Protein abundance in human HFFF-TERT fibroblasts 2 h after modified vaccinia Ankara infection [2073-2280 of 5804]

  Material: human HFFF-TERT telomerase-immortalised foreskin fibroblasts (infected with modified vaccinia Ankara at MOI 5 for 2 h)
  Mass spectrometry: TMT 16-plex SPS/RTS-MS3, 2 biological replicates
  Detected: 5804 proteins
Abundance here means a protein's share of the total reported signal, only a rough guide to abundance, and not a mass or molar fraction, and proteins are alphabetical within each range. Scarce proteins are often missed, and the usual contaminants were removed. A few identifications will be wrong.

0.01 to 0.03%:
gene_name,name,organism
ABHD10,"Palmitoyl-protein thioesterase ABHD10, mitochondrial",Homo sapiens
ADNP,Activity-dependent neuroprotector homeobox protein,Homo sapiens
AFG3L2,Mitochondrial inner membrane m-AAA protease component AFG3L2,Homo sapiens
AHCYL1,S-adenosylhomocysteine hydrolase-like protein 1,Homo sapiens
AIDA,"Axin interactor, dorsalization-associated protein",Homo sapiens
AK6,Adenylate kinase isoenzyme 6,Homo sapiens
ALAD,Delta-aminolevulinic acid dehydratase,Homo sapiens
ANTXR2,Anthrax toxin receptor 2,Homo sapiens
ARFGAP2,ADP-ribosylation factor GTPase-activating protein 2,Homo sapiens
ARHGAP10,Rho GTPase-activating protein 10,Homo sapiens
ARHGAP12,Rho GTPase-activating protein 12,Homo sapiens
ARHGAP29,Rho GTPase-activating protein 29,Homo sapiens
ASH2L,Set1/Ash2 histone methyltransferase complex subunit ASH2,Homo sapiens
ASL,Argininosuccinate lyase,Homo sapiens
AXL,Tyrosine-protein kinase receptor UFO,Homo sapiens
BAG6,Large proline-rich protein BAG6,Homo sapiens
BAX,Apoptosis regulator BAX,Homo sapiens
BLMH,Bleomycin hydrolase,Homo sapiens
BMP2K,BMP-2-inducible protein kinase,Homo sapiens
BOD1L1,Biorientation of chromosomes in cell division protein 1-like 1,Homo sapiens
BYSL,Bystin,Homo sapiens
C17orf75,Protein Njmu-R1,Homo sapiens
CCDC22,Coiled-coil domain-containing protein 22,Homo sapiens
CCDC6,Coiled-coil domain-containing protein 6,Homo sapiens
CDC42BPA,Serine/threonine-protein kinase MRCK alpha,Homo sapiens
CHCHD3,MICOS complex subunit MIC19,Homo sapiens
CHD1,Chromodomain-helicase-DNA-binding protein 1,Homo sapiens
CMBL,Carboxymethylenebutenolidase homolog,Homo sapiens
COG2,Conserved oligomeric Golgi complex subunit 2,Homo sapiens
COL11A1,Collagen alpha-1(XI) chain,Homo sapiens
CORO7,Coronin-7,Homo sapiens
CRAT,Carnitine O-acetyltransferase,Homo sapiens
CRMP1,Dihydropyrimidinase-related protein 1,Homo sapiens
CSRP2,Cysteine and glycine-rich protein 2,Homo sapiens
CSTF2,Cleavage stimulation factor subunit 2,Homo sapiens
CTBP2,C-terminal-binding protein 2,Homo sapiens
CXCL12,Stromal cell-derived factor 1,Homo sapiens
CZIB,CXXC motif containing zinc binding protein,Homo sapiens
DGKA,Diacylglycerol kinase alpha,Homo sapiens
DHFR,Dihydrofolate reductase,Homo sapiens
DHRS7,Dehydrogenase/reductase SDR family member 7,Homo sapiens
DHX38,Pre-mRNA-splicing factor ATP-dependent RNA helicase PRP16,Homo sapiens
DHX8,ATP-dependent RNA helicase DHX8,Homo sapiens
DICER1,Endoribonuclease Dicer,Homo sapiens
DIMT1,Dimethyladenosine transferase,Homo sapiens
DLGAP5,Disks large-associated protein 5,Homo sapiens
DPP4,Dipeptidyl peptidase 4,Homo sapiens
DRAP1,Dr1-associated corepressor,Homo sapiens
DUSP3,Dual specificity protein phosphatase 3,Homo sapiens
DYNLL2,"Dynein light chain 2, cytoplasmic",Homo sapiens
ECI1,"Enoyl-CoA delta isomerase 1, mitochondrial",Homo sapiens
EIF4E2,Eukaryotic translation initiation factor 4E type 2,Homo sapiens
EMILIN1,EMILIN-1,Homo sapiens
EML2,Echinoderm microtubule-associated protein-like 2,Homo sapiens
EXOC6B,Exocyst complex component 6B,Homo sapiens
EXOSC9,Exosome complex component RRP45,Homo sapiens
FAM120B,Constitutive coactivator of peroxisome proliferator-activated receptor gamma,Homo sapiens
FBLN1,Fibulin-1,Homo sapiens
GGH,Gamma-glutamyl hydrolase,Homo sapiens
GLB1,Beta-galactosidase,Homo sapiens
GLYR1,Cytokine-like nuclear factor N-PAC,Homo sapiens
GMPR2,GMP reductase 2,Homo sapiens
GNPNAT1,Glucosamine 6-phosphate N-acetyltransferase,Homo sapiens
GNS,N-acetylglucosamine-6-sulfatase,Homo sapiens
GTF2F1,General transcription factor IIF subunit 1,Homo sapiens
GTF2F2,General transcription factor IIF subunit 2,Homo sapiens
HIBADH,"3-hydroxyisobutyrate dehydrogenase, mitochondrial",Homo sapiens
HMOX1,Heme oxygenase 1,Homo sapiens
HPF1,Histone PARylation factor 1,Homo sapiens
HTRA1,Serine protease HTRA1,Homo sapiens
IRAK4,Interleukin-1 receptor-associated kinase 4,Homo sapiens
KIF14,Kinesin-like protein KIF14,Homo sapiens
LMCD1,LIM and cysteine-rich domains protein 1,Homo sapiens
MAPRE3,Microtubule-associated protein RP/EB family member 3,Homo sapiens
MCMBP,Mini-chromosome maintenance complex-binding protein,Homo sapiens
MMUT,"Methylmalonyl-CoA mutase, mitochondrial",Homo sapiens
MPI,Mannose-6-phosphate isomerase,Homo sapiens
MRPL13,Large ribosomal subunit protein uL13m,Homo sapiens
MRPL20,Large ribosomal subunit protein bL20m,Homo sapiens
MRPL39,Large ribosomal subunit protein mL39,Homo sapiens
MRPL46,Large ribosomal subunit protein mL46,Homo sapiens
MRPS27,Small ribosomal subunit protein mS27,Homo sapiens
MSI2,RNA-binding protein Musashi homolog 2,Homo sapiens
MT-CO2,Cytochrome c oxidase subunit 2,Homo sapiens
MVA179,Putative 8.5k protein,Vaccinia virus
MVA186R,Ankyrin repeat protein B18,Vaccinia virus
NDUFA4,Cytochrome c oxidase subunit NDUFA4,Homo sapiens
NDUFV2,"NADH dehydrogenase [ubiquinone] flavoprotein 2, mitochondrial",Homo sapiens
NEFM,Neurofilament medium polypeptide,Homo sapiens
NENF,Neudesin,Homo sapiens
NFS1,Cysteine desulfurase,Homo sapiens
NFU1,"NFU1 iron-sulfur cluster scaffold homolog, mitochondrial",Homo sapiens
NIFK,MKI67 FHA domain-interacting nucleolar phosphoprotein,Homo sapiens
NIPBL,Nipped-B-like protein,Homo sapiens
NMI,N-myc-interactor,Homo sapiens
NMT2,Glycylpeptide N-tetradecanoyltransferase 2,Homo sapiens
NXN,Nucleoredoxin,Homo sapiens
OPA1,"Dynamin-like GTPase OPA1, mitochondrial",Homo sapiens
OPG019,Pro-vaccinia growth factor,Vaccinia virus
OPG040,Superinfection exclusion protein,Vaccinia virus
OPG099,Entry-fusion complex associated protein OPG095,Vaccinia virus
OSTF1,Osteoclast-stimulating factor 1,Homo sapiens
P3H4,Endoplasmic reticulum protein SC65,Homo sapiens
PCOLCE,Procollagen C-endopeptidase enhancer 1,Homo sapiens
PCYT2,Ethanolamine-phosphate cytidylyltransferase,Homo sapiens
PDHX,"Pyruvate dehydrogenase protein X component, mitochondrial",Homo sapiens
PDXK,Pyridoxal kinase,Homo sapiens
PELO,Protein pelota homolog,Homo sapiens
PIN1,Peptidyl-prolyl cis-trans isomerase NIMA-interacting 1,Homo sapiens
PMM1,Phosphomannomutase 1,Homo sapiens
POLDIP2,Polymerase delta-interacting protein 2,Homo sapiens
PPFIA1,Liprin-alpha-1,Homo sapiens
PTPA,Serine/threonine-protein phosphatase 2A activator,Homo sapiens
PTPN13,Tyrosine-protein phosphatase non-receptor type 13,Homo sapiens
PUM1,Pumilio homolog 1,Homo sapiens
PUS1,Pseudouridylate synthase 1 homolog,Homo sapiens
PYCR1,"Pyrroline-5-carboxylate reductase 1, mitochondrial",Homo sapiens
QKI,KH domain-containing RNA-binding protein QKI,Homo sapiens
RAB32,Ras-related protein Rab-32,Homo sapiens
RABGGTA,Geranylgeranyl transferase type-2 subunit alpha,Homo sapiens
RALA,Ras-related protein Ral-A,Homo sapiens
RGS10,Regulator of G-protein signaling 10,Homo sapiens
RHOB,Rho-related GTP-binding protein RhoB,Homo sapiens
RNF40,E3 ubiquitin-protein ligase BRE1B,Homo sapiens
RPA3,Replication protein A 14 kDa subunit,Homo sapiens
RPS28,Small ribosomal subunit protein eS28,Homo sapiens
SCCPDH,Saccharopine dehydrogenase-like oxidoreductase,Homo sapiens
SCD,Stearoyl-CoA desaturase,Homo sapiens
SEPHS1,"Selenide, water dikinase 1",Homo sapiens
SH3GLB2,Endophilin-B2,Homo sapiens
SLAIN2,SLAIN motif-containing protein 2,Homo sapiens
SMARCAL1,SWI/SNF-related matrix-associated actin-dependent regulator of chromatin subfamily A-like protein 1,Homo sapiens
SMG1,Serine/threonine-protein kinase SMG1,Homo sapiens
SNRPE,Small nuclear ribonucleoprotein E,Homo sapiens
SPR,Sepiapterin reductase,Homo sapiens
SRGAP2,SLIT-ROBO Rho GTPase-activating protein 2,Homo sapiens
SRSF5,Serine/arginine-rich splicing factor 5,Homo sapiens
STAMBP,STAM-binding protein,Homo sapiens
STIM1,Stromal interaction molecule 1,Homo sapiens
TBC1D5,TBC1 domain family member 5,Homo sapiens
TBL3,Transducin beta-like protein 3,Homo sapiens
TCAF1,TRPM8 channel-associated factor 1,Homo sapiens
THUMPD1,THUMP domain-containing protein 1,Homo sapiens
TIMM13,Mitochondrial import inner membrane translocase subunit Tim13,Homo sapiens
TIMP3,Metalloproteinase inhibitor 3,Homo sapiens
TKFC,Triokinase/FMN cyclase,Homo sapiens
TMTC3,Protein O-mannosyl-transferase TMTC3,Homo sapiens
TRAPPC4,Trafficking protein particle complex subunit 4,Homo sapiens
TRIP6,Thyroid receptor-interacting protein 6,Homo sapiens
TRNT1,"CCA tRNA nucleotidyltransferase 1, mitochondrial",Homo sapiens
TUBB2A,Tubulin beta-2A chain,Homo sapiens
UBE3C,Ubiquitin-protein ligase E3C,Homo sapiens
UQCRB,Cytochrome b-c1 complex subunit 7,Homo sapiens
UQCRFS1,"Cytochrome b-c1 complex subunit Rieske, mitochondrial",Homo sapiens
USP4,Ubiquitin carboxyl-terminal hydrolase 4,Homo sapiens
VPS16,Vacuolar protein sorting-associated protein 16 homolog,Homo sapiens
VPS37A,Vacuolar protein sorting-associated protein 37A,Homo sapiens
VPS45,Vacuolar protein sorting-associated protein 45,Homo sapiens
VPS4A,Vacuolar protein sorting-associated protein 4A,Homo sapiens
WASL,Actin nucleation-promoting factor WASL,Homo sapiens
WBP11,WW domain-binding protein 11,Homo sapiens
WDR12,Ribosome biogenesis protein WDR12,Homo sapiens

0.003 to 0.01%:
symbol,name
AASDHPPT,L-aminoadipate-semialdehyde dehydrogenase-phosphopantetheinyl transferase
ADA,Adenosine deaminase
AGL,Glycogen debranching enzyme
ALDH1B1,"Aldehyde dehydrogenase X, mitochondrial"
ANKLE2,Ankyrin repeat and LEM domain-containing protein 2
AQR,RNA helicase aquarius
ARHGEF12,Rho guanine nucleotide exchange factor 12
CASP1,Caspase-1
CHMP3,Charged multivesicular body protein 3
CPPED1,Serine/threonine-protein phosphatase CPPED1
CYP20A1,Cytochrome P450 20A1
CYRIB,CYFIP-related Rac1 interactor B
DHCR24,Delta(24)-sterol reductase
DNPEP,Aspartyl aminopeptidase
EDF1,Endothelial differentiation-related factor 1
FAM98B,Protein FAM98B
GLRX,Glutaredoxin-1
GYS1,"Glycogen [starch] synthase, muscle"
HDAC1,Histone deacetylase 1
HSPA14,Heat shock 70 kDa protein 14
HTATSF1,17S U2 SnRNP complex component HTATSF1
LYPLA1,Acyl-protein thioesterase 1
M6PR,Cation-dependent mannose-6-phosphate receptor
MPP1,55 kDa erythrocyte membrane protein
MRPL55,Large ribosomal subunit protein mL55
MRPS7,Small ribosomal subunit protein uS7m
MVD,Diphosphomevalonate decarboxylase
NUCKS1,Nuclear ubiquitous casein and cyclin-dependent kinase substrate 1
PHIP,PH-interacting protein
PITPNA,Phosphatidylinositol transfer protein alpha isoform
RFC3,Replication factor C subunit 3
RRAGC,Ras-related GTP-binding protein C
RRP1,Ribosomal RNA processing protein 1 homolog A
S100A16,Protein S100-A16
SDAD1,Protein SDA1 homolog
SERPINB8,Serpin B8
SH3BP1,SH3 domain-binding protein 1
STOML2,"Stomatin-like protein 2, mitochondrial"
SYNJ2,Synaptojanin-2
TIPRL,TIP41-like protein
TRAPPC11,Trafficking protein particle complex subunit 11
TRMT10C,tRNA methyltransferase 10 homolog C
USP13,Ubiquitin carboxyl-terminal hydrolase 13
VPS33B,Vacuolar protein sorting-associated protein 33B
WAPL,Wings apart-like protein homolog
WFS1,Wolframin